# Positive-ion metabolites in orange-fleshed loquat (Eriobotrya japonica) fruit [1-204 of 612]

Fruits of orange-fleshed loquat cultivars were picked from eight-year-old trees, frozen in liquid nitrogen, freeze-dried and extracted in aqueous methanol. The extracts were profiled by widely targeted UPLC-MS/MS, which monitors preset transitions for a large library of plant compounds, here in positive ion mode. The orange colour comes from carotenoids, whose synthesis begins with phytoene synthase.

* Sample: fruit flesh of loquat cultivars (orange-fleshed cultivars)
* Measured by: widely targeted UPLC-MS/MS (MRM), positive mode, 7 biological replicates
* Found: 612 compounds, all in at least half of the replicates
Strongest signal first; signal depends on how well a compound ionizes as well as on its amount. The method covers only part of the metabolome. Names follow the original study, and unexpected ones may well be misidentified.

1. 3-Hydroxy-1-methylpyrrolidin-2-one (tentative)
2. Val-Glu-Asn
3. Maltotriose
4. 4-Methylazetidine-2-carboxylic acid (tentative)
5. Pipecolic acid
6. LPC 18:1 (tentative)
7. AMP
8. Asp-Ser-Ser
9. Oleracone B
10. Pyridoxine
11. 2-Methyl-3-hydroxyindan-1-one
12. Isopentenyladenine-7-N-glucoside
13. Trigonelline
14. 1-Methylnicotinamide
15. 5,7-Dihydroxy-4-methylcoumarin
16. Betaine
17. N-Methyl-trans-4-hydroxyproline
18. Cyclo(Ala-Gly)
19. Histidinol
20. N-(2-Hydroxy-4-methoxyphenyl)acetamide
21. 4-Methoxy-5-(hydroxymethyl)-2H-1-benzopyran-2-one (tentative)
22. 2(4H)-Benzofuranone
23. 5'-Methylthioadenosine
24. (Z)-3-Ethylidene-7-hydroxy-6-methoxyphthalide (tentative)
25. Phosphocholine
26. LPC 18:2
27. cyclo(Gly-Phe)
28. S-Methylcysteine
29. Nicotianamine
30. N-Benzylformamide
31. Octadec-8-enamide (tentative) or Octadec-2-enamide (tentative)
32. LPE 18:2
33. Octadeca-2,9,12,15-tetraen-1-ol
34. Aspartylproline
35. LPC 16:0
36. 2,5,6,7-Tetramethyl-2,3-dihydro-1H-inden-1-ol
37. Imidazole-4-acetic acid
38. Ornithine
39. Alanine betaine (tentative)
40. Arginine
41. Hexadecanamide
42. S-Adenosylmethionine
43. 5-Aminoimidazole ribonucleotide
44. Indole
45. Leu-Val-Leu
46. Phenylalanine
47. N-Acetylproline
48. 30-Hydroxyfraxinellone
49. Hydroxyrudicoumarin C glucoside
50. 2-Amino-3-(1H-pyrazol-1-yl)propanoic acid
51. 4-Guanidinobutyric acid
52. N-Methylproline (tentative) or 2-Amino-4-methyl-4-pentenoic acid (tentative)
53. trans-4-Hydroxyproline (tentative)
54. Stearamide
55. 5-Hydroxyindene-1,3-dione
56. Mansonone S
57. Frambinone
58. Pyroglutamic acid
59. Zarzissine (tentative) or Adenine (tentative)
60. LPE 16:0
61. Leucine (tentative)
62. Octadecadienamide
63. Azetidine-2-carboxylic acid (tentative)
64. Valine (tentative)
65. Tryptophan N-rutinoside
66. 1-Methoxyindole-3-acetamide
67. 3-Indoleacrylic acid (tentative)
68. Succinyladenosine
69. Methyl 3-(3,4,5-trimethoxyphenyl)propanoate
70. Pro-Thr-Asn
71. Aspartic acid-O-diglucoside
72. Oleamide
73. 2,6-Dimethoxy-1,4-benzoquinone (tentative)
74. 2,3,4,6-Tetramethoxystyrene
75. 1-O-Feruloylquinic acid (tentative)
76. 6,7,8-Trimethoxycoumarin (tentative)
77. Isoleucine (tentative)
78. Xanthurenic acid 8-O-glucoside
79. Ala-Met-Lys
80. Eleutheroside B1
81. Nicotinic acid adenine dinucleotide
82. 2-Aminopurine
83. LPE 18:1 (tentative)
84. 5,6,7-Trimethoxycoumarin (tentative)
85. Crotonoside
86. 1-O-Galloyl-beta-D-glucose
87. Procyanidin B5
88. Glutamic acid
89. 1-(2,4,5-Trimethoxyphenyl)-1,2-propanedione
90. 2-Amino-4-hydroxy-3-methylpentanoic acid
91. 2,2-Dimethylchromene-6-carboxylic acid (tentative)
92. Gly-Asp-Asp
93. Senkyunolide B (tentative)
94. Phe-Trp
95. dAMP
96. Fisetinidol-(4alpha,6)-gallocatechin
97. Acropyrone
98. Pithecellobiumol B
99. CAR 2:0
100. 2-Aminoadipic acid
101. 3-Amino-2-naphthoic acid (tentative)
102. Kaempferitrin
103. Guanosine
104. Leucopelargonidin
105. 2-Aminoisobutyric acid (tentative)
106. Dimethylglycine (tentative)
107. Proline (tentative)
108. Barbituric acid
109. Norleucine (tentative)
110. 11-Methoxyviburtinal
111. Spermine
112. cis-Citral
113. MG 18:3 (tentative)
114. Arecatannin C1
115. 4-Hydroxymandelonitrile
116. Trimethyllysine
117. Piperidine
118. Isoquinoline
119. Nicotinic acid
120. Nicotinic acid ribonucleoside
121. 3,4,5-Trihydroxy-6-[4-[(5-oxooxolan-2-yl)methyl]phenoxy]oxane-2-carboxylic acid
122. N-Sinapoylhydroxycoumarin
123. 10-Formyltetrahydrofolic acid
124. 2,6-Diaminopimelic acid
125. Cyclopentylglycine
126. Isonicotinic acid
127. Asn-Tyr-Ala
128. His-Asn-Phe
129. 3,4,5-Trimethoxyphenyl acetate
130. Methyl 3-aminopropanoate
131. Methionine
132. 2-Aminotetradecane-1,5,13-triol
133. Swietenialide D
134. IMP
135. Dihydroactinidiolide
136. LPC 18:3
137. Glu-Glu
138. 2-Amino-4,5-dihydro-1H-imidazole-4-acetic acid
139. 6-Deoxyfagomine
140. Methionine sulfoxide
141. Cycloleucine
142. Succinic anhydride
143. Threose
144. 4-Guanidinobutanal
145. 1-Aminocyclopropane-1-carboxylic acid (tentative)
146. N-(4-Oxopentyl)acetamide (tentative) or 1-Methylpiperidine-2-carboxylic acid (tentative)
147. Acetophenone
148. Tatarine (tentative)
149. Eriodictyol 7-O-glucoside (tentative)
150. Riboflavin
151. Fraxidin 8-O-glucoside
152. NMN
153. Murrayacarpin A glucoside (tentative) or 3-O-Feruloylquinic acid (tentative)
154. Asparagine
155. Senkyunolide M
156. Esculetin
157. 4-Pyridoxic acid
158. Symmetric dimethylarginine (tentative)
159. NG,NG-Dimethylarginine (tentative)
160. Comolactone D
161. gamma-Glutamylvaline
162. Caffeoylcholine
163. N-Monomethylarginine (tentative)
164. Arginine methyl ester (tentative)
165. Asn-Cys-Ser
166. 8-Hydroxyquinoline
167. p-Coumaric acid
168. 6-Hydroxymellein
169. trans-Aconitic acid
170. Glucosamine
171. Apigenin 7-O-(6''-p-coumaroyl)glucoside
172. 1-Methyladenine
173. Butylphthalide
174. Cytidine
175. 1-(Hydroxymethyl)hexahydro-1H-pyrrolizin-2-ol
176. 2'-Deoxyinosine 5'-monophosphate
177. 5-Hydroxytryptophan
178. Isorhoifolin
179. Costal
180. Amurenlaetone A (tentative)
181. Oxyphyllone F
182. Umbelliferone
183. 7-Hydroxycoumarin
184. Luteoforol
185. N-Acetylmannosamine
186. N6-Acetyllysine
187. Ala-Pro-Ala
188. Dihydrokaempferol 3-O-glucoside (tentative)
189. Scoparone
190. Adenosine (tentative)
191. S-Adenosylhomocysteine
192. Myricatomentogenin (tentative)
193. Epicatechin (tentative)
194. Skimmin
195. 9-Ribofuranosyladenine (tentative)
196. 3',5,5',7-Tetrahydroxyflavanone 7-O-glucoside (tentative)
197. Met-Asn-His
198. Cys-Arg-Asp
199. 3-Hydroxyphenylalanine (tentative)
200. Candicine
201. Citrulline
202. Nicotinamide
203. Ala-Ala-His
204. 3-Ethyl-7-hydroxyphthalide

Amino acids and their derivatives, small peptides, nucleotides such as AMP, and lysophosphatidylcholines (LPC 18:1, 18:2, 16:0) sit near the top, with the osmolytes betaine and trigonelline not far behind. Peak areas depend on how well each compound ionizes, so ranking across unrelated compounds is only approximate. Many names are library matches marked tentative.